**Engineered PKS strain QD1 versus control Streptomyces albus: proteome comparison**

Streptomyces albus was engineered to carry a modular polyketide synthase (PKS) built around the loading module of the rimocidin PKS, aiming to make medium-chain diols, amino alcohols and hydroxy acids. Here engineered strain QD1 is compared with a control strain lacking the heterologous PKS, using whole-cell protein extracts.

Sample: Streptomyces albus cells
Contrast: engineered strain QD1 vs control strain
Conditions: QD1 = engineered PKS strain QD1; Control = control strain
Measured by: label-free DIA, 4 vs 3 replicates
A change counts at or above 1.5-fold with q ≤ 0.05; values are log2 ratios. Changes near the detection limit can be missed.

Of 2142 proteins compared, 1 was higher and none lower in “QD1” than in “Control”.

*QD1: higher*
RimA	+10.7, q=6e-05

The rimocidin PKS protein RimA rises about 1,700-fold, from near or below detection in the control. Overall, the host proteome of QD1 looks broadly similar to that of the control.